Effect of 8 weeks of treadmill endurance training on amines in white adipose tissue of female F344 rats

Adult female F344 rats ran on a treadmill five days a week for eight weeks under a progressive protocol at roughly 70% of maximal oxygen uptake. Same-age sedentary controls were handled alike on a stationary treadmill. A targeted panel of amino acids and related amines was measured in white adipose tissue from both groups.

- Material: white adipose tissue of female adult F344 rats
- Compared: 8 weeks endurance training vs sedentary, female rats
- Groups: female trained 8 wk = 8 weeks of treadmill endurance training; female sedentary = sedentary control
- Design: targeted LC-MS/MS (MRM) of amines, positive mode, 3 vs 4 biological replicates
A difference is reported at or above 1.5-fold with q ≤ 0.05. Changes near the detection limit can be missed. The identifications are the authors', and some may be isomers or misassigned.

Of 33 compounds tested, 1 was higher and none lower in “female trained 8 wk” than in “female sedentary”.

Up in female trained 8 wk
name,fold,consistent_replicates
Ornithine,1.7x,3/3

Ornithine, an intermediate of the urea cycle and a precursor of polyamines and proline, is higher in trained females, about 1.7-fold.